== Ixodes ricinus Prohibitin (A0A0K8RFN3) ==

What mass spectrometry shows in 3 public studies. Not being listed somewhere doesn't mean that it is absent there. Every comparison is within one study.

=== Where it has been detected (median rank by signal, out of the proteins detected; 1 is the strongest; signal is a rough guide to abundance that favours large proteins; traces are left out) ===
midgut [rank 180 of 820 (3 studies, 180 to 270)]

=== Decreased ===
midgut of adult female Ixodes ricinus ticks | 4 days after detachment vs unfed | 3.8x (n=3)
midgut of adult female Ixodes ricinus ticks | 6 days after detachment vs unfed | 4.5x (n=3)
midgut of adult female Ixodes ricinus ticks | 11 days after detachment vs unfed | 2.6x (n=3)